**Candida albicans Pex11p (PEX11)**

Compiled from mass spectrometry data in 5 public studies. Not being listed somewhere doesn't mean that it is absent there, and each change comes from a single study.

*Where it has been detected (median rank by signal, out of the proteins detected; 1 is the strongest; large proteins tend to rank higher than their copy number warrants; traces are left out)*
  cultured cells — no. 2000 of 3600 (3 studies, 1500 to 2700)
  bone marrow-derived macrophages (Mus musculus with Candida albicans) — no. 3600 of 9300 (1 study)

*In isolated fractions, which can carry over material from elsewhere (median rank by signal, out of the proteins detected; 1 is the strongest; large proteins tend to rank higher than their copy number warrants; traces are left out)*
  cultured cells, mitochondria — no. 330 of 2000 (1 study)